== PP_0566 – Translation initiation factor SUI1 in Pseudomonas putida ==

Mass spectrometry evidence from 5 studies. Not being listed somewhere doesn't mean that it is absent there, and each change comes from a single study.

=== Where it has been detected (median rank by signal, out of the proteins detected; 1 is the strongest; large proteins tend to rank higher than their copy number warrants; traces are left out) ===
• cultured cells  rank 1200 of 1900 (4 studies, 640 to 1400)

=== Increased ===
• genome-reduced Pseudomonas putida KT2440 SEM1.4 cells grown on acetate minimal medium | acetate-evolved clone vs parental strain, both grown in 100 mM acetate | 3.6× (n=4)
• genome-reduced Pseudomonas putida KT2440 SEM1.4 cells grown on acetate minimal medium | gacA E197K and fabB L77P double mutant vs parental strain, both grown in 100 mM acetate | 3× (n=4)

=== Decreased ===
• Pseudomonas putida KT2440 wild-type strain cultures | acetate vs glucose as carbon source | 5.4× (n=3)
• Pseudomonas putida KT2440 wild-type strain cultures | glucose with acetate vs glucose alone | 1.9× (n=3)